# C9 – Complement component C9, Mus musculus

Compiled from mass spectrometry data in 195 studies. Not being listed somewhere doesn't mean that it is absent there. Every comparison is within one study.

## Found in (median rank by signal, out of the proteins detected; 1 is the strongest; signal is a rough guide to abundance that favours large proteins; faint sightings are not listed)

- synovial fluid; rank 65 of 2000 (1 study)
- blood serum; rank 58 of 350 (7 studies, 40 to 140)
- ascites; rank 170 of 1500 (2 studies, 160 to 190)
- blood plasma; rank 100 of 450 (20 studies, middle half 89 to 140)
- efferent mesenteric lymph; rank 92 of 350 (1 study)
- afferent mesenteric lymph; rank 110 of 330 (1 study)
- bronchoalveolar lavage fluid; rank 200 of 1100 (3 studies, 68 to 350)
- peritoneal fluid; rank 100 of 160 (1 study)
- urine; rank 310 of 1300 (2 studies, 270 to 340)
- cerebrospinal fluid; rank 300 of 1100 (7 studies, 150 to 410)
- amniotic fluid; rank 250 of 530 (1 study)
- glomerulus; rank 880 of 6300 (3 studies, 370 to 4100)
- blood plasma (Mus musculus with Candida albicans); rank 260 of 450 (1 study)
- left atrium; rank 1100 of 5500 (1 study)
- subcutaneous white adipose tissue; rank 1300 of 6100 (3 studies, 1300 to 1800)
- diaphragm; rank 1300 of 6100 (1 study)
- visceral adipose tissue; rank 1400 of 6300 (2 studies, 820 to 2000)
- feces (microbial community with Mus musculus); rank 490 of 750 (1 study)
- subcutaneous adipose tissue; rank 1500 of 6200 (2 studies, 910 to 2000)
- lung; rank 1500 of 6000 (10 studies, middle half 1100 to 3100)
- heart infarct border zone; rank 1000 of 2900 (1 study)
- peripheral nerve; rank 1000 of 2900 (1 study)
- heart left ventricle; rank 1300 of 4600 (4 studies, 1000 to 2500)
- epididymal white adipose tissue; rank 1600 of 4800 (5 studies, 960 to 2900)
- adipose tissue; rank 1900 of 6500 (1 study)
- gonadal adipose tissue; rank 1900 of 6400 (1 study)
- saliva; rank 1200 of 2200 (1 study)
- heart; rank 1600 of 4300 (16 studies, middle half 1200 to 2400)
- brown adipose tissue; rank 1700 of 4700 (7 studies, 960 to 3700)
- glomeruli; rank 2600 of 9700 (1 study)
- tendon; rank 1600 of 3600 (1 study)
- pancreatic ductal adenocarcinoma xenograft (Homo sapiens with Mus musculus); rank 1400 of 2800 (1 study)
- left ventricle; rank 1800 of 4900 (4 studies, 1300 to 3800)
- right ventricle; rank 1900 of 5000 (2 studies, 1500 to 2300)
- aortic arch; rank 1100 of 1700 (1 study)
- right atrium; rank 2100 of 5500 (2 studies, 1100 to 3100)
- thoracic aorta; rank 2700 of 7900 (1 study)
- sciatic nerve; rank 2500 of 6400 (5 studies, 1200 to 2800)
- neuroblastoma tumor; rank 3000 of 8200 (2 studies, 2200 to 3900)
- kidney; rank 2600 of 5900 (11 studies, middle half 1600 to 3400)
- liver; rank 2500 of 5400 (49 studies, middle half 2100 to 3400)
- quadriceps muscle; rank 2500 of 4200 (2 studies, 2100 to 2800)
- aorta; rank 2400 of 4000 (2 studies, 1700 to 3100)
- soleus muscle; rank 2700 of 4900 (4 studies, 1400 to 3000)
- bone marrow; rank 3400 of 7600 (2 studies, 2600 to 4300)
- kidney glomerulus; rank 4000 of 8800 (1 study)
- colon; rank 4100 of 8200 (2 studies, 3900 to 4300)
- brain; rank 4200 of 8300 (2 studies, 3500 to 5000)
- paw skin; rank 3900 of 6900 (2 studies, 3600 to 4200)
- pancreas; rank 4100 of 7400 (2 studies, 3400 to 4800)
- dorsal root ganglion; rank 4200 of 7900 (3 studies, 3700 to 5100)
- testis; rank 4400 of 8400 (3 studies, 2600 to 4400)
- small intestine; rank 4100 of 6900 (1 study)
- mammary xenograft tumor (Homo sapiens with Mus musculus); rank 4500 of 8100 (1 study)
- spleen; rank 4600 of 8100 (5 studies, 2900 to 5000)
- kidney tubules; rank 4200 of 6600 (1 study)
- stomach; rank 4600 of 7400 (2 studies, 4100 to 5200)
- large intestine; rank 4900 of 7300 (1 study)
- colon epithelial cells; rank 5200 of 7700 (1 study)

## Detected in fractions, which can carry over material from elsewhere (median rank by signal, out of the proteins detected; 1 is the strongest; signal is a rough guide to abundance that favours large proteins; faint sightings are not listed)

- blood serum, glycoprotein enrichment; rank 65 of 600 (1 study)
- blood serum, depleted of abundant proteins; rank 89 of 740 (5 studies, 57 to 220)
- blood serum, HDL; rank 110 of 610 (1 study)
- blood plasma, extracellular vesicles; rank 210 of 1700 (2 studies, 160 to 260)
- heart left ventricle, soluble fraction; rank 990 of 3800 (1 study)

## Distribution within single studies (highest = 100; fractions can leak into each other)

- liver 100, kidney 82, brain 24
- liver 100, kidney 98, brain 33
- lung 100, subcutaneous white adipose tissue 93, gonadal adipose tissue 80, bone marrow 49, down to brain 18
- sciatic nerve 100, paw skin 55, dorsal root ganglion 32

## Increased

- high-fat diet vs normal chow diet — aorta arch of adult male Ldlr-/- mice — 2-fold (n=5)
- high-fat diet vs regular chow diet, 6 months — aorta of Ldlr-deficient mice — 2.7-fold (n=4)
- cold (5 °C) vs thermoneutral (30 °C), 3 weeks — small-protein-enriched blood plasma of male C57BL/6J mice — 1.6-fold (n=8)
- aged (24 months) vs young (2 months) — decellularized extracellular matrix of heart tissue from mice — 1.4-fold (n=3)
- unilateral ureteral obstruction vs sham operation — kidney of adult mice — 5.4-fold (n=5)
- ischemia-reperfusion injury vs sham, both on control diet — kidney of male mice — 1.5-fold (n=3)
- anti-THSD7A IgG vs control IgG, in wild-type mice — isolated glomeruli of mice — 3.7-fold (n=7)
- hepatocyte Tsc1 knockout with RagA GTP vs wild type — livers of adult female mice after 24 h fasting — 2.4-fold (n=4)
- advanced NASH (fibrotic) vs normal — liver of mice — 1.5-fold (n=8)
- with gut microbiota vs germ-free, both fed echium oil diet — liver of mice — 1.5-fold (n=5)
- old (24 months) vs young (3 months) — whole lung of C57BL/6 mice — quantified only in old (n=4)
- bleomycin (21 days) vs PBS, in wild type — lung of adult C57BL/6J mice — 1.5-fold (n=3)
- cerulein-induced acute pancreatitis vs sham — pancreas of mice — 2.9-fold (n=6)
- Pkp2 conditional knockout vs control — right ventricle of mice — 1.4-fold (n=5)
- old (20 months) vs young (3 months) — right ventricle of male C57BL/6J mice — 2.4-fold (n=5)
- skin incision vs sham — skin of mice — 3.9-fold (n=3)
- corneal abrasion (18 h) vs basal, in Pax6+/- mutant mice — tears of adult female mice — quantified only in Female mutant abraded (n=5)
- proximal tubule megalin deletion vs Cre-negative control, before cardiac arrest and CPR — 24 h urine collections from adult LRP2(fl/fl);apoE-Cre mice — 8.9-fold (n=2)

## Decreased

- Stab2 knockout vs wild type — blood plasma of mice — 1.5-fold (n=5)
- caloric restriction vs control diet — blood plasma of UM-HET3 mice — 1.9-fold (n=26)
- malaria-associated ARDS at 7 days post-infection vs uninfected control — serum of adult male DBA/2 mice — 1.5-fold (n=4)
- malaria-associated ARDS at 9 days post-infection vs uninfected control — serum of adult male DBA/2 mice — 3.8-fold (n=4)
- malaria-associated ARDS at 7 days post-infection vs uninfected control — DTT/ACN-treated serum of adult male DBA/2 mice — 6.4-fold (n=4)
- malaria-associated ARDS at 7 days post-infection vs uninfected control — TCA/acetone-precipitated serum of adult male DBA/2 mice — 1.7-fold (n=4)
- malaria-associated ARDS at 9 days post-infection vs uninfected control — TCA/acetone-precipitated serum of adult male DBA/2 mice — 3.8-fold (n=4)
- adenine-induced chronic kidney disease vs control diet, both vehicle-treated — blood serum of adult male C57BL/6JCrl mice — 1.9-fold (n=5)
- 4 weeks high-fat diet then 4 weeks chow vs 8 weeks regular chow — epididymal visceral white adipose tissue of mice — 2.5-fold (n=5)
- 30% caloric restriction vs ad libitum feeding, both with vehicle — kidney of adult male C57Bl6 mice — quantified only in ad libitum (n=5)
- liver-specific Lonp1 knockout vs wild type — liver of mice — quantified only in wild type (n=3)
- Adh5 knockout vs wild type, both bleomycin-treated — lung of adult C57BL/6J mice — 1.5-fold (n=3)
- p300/CBP double knockout (day 5) vs wild type — tibialis anterior skeletal muscle of adult mice — 2.1-fold (n=3)
- 5% protein vs 20% protein diet, both high-carbohydrate, wild type — white adipose tissue of mice — 1.9-fold (n=4)

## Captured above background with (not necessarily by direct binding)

- ER-targeted TurboID vs control AAV — streptavidin pull-downs of blood plasma from mice with hepatocyte-targeted AAV-TBG TurboID — 12-fold (n=3)
- membrane-tethered TurboID vs control AAV — streptavidin pull-downs of blood plasma from mice with hepatocyte-targeted AAV-TBG TurboID — 13-fold (n=3)

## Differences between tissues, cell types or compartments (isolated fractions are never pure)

- kidney vs brain — Mus musculus — 3.4-fold higher (n=2)
- kidney vs brain — Mus musculus — 2.9-fold higher (n=2)
- liver vs brain — Mus musculus — 4.2-fold higher (n=2)
- liver vs brain — Mus musculus — 3-fold higher (n=2)
- tendon vs muscle-tendon junction — soleus muscle of mice, dissected into parts — quantified only in tendon (n=4)